# Trypanosoma brucei Tb927.7.2190 – translocon-associated protein (TRAP), alpha subunit, putative [Tb927.7.2190:mRNA-p1]

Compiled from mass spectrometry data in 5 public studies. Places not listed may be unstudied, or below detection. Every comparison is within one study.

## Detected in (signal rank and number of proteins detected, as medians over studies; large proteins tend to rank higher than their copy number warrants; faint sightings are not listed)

bloodstream form — #410 of 3900 (1 study)
cultured cells — #450 of 3700 (4 studies, 410 to 1200)

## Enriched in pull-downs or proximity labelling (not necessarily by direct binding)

streptavidin pull-downs from Trypanosoma brucei bloodstream forms; CARP3-BirA* proximity labelling vs control: 2.3× (n=3)